**Gallus gallus XP_025001581.1, dnaJ homolog subfamily B member 1 isoform X1**

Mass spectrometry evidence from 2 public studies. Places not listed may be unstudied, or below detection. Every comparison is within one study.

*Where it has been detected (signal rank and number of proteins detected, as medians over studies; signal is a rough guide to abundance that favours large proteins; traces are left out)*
* upper beak epithelium — rank 330 of 1500 (1 study)
* egg tooth — rank 390 of 1400 (1 study)
* DF-1 cells — rank 960 of 2800 (1 study)
* DF-1 cells (Gallus gallus with Infectious bursal disease virus) — rank 1100 of 2900 (1 study)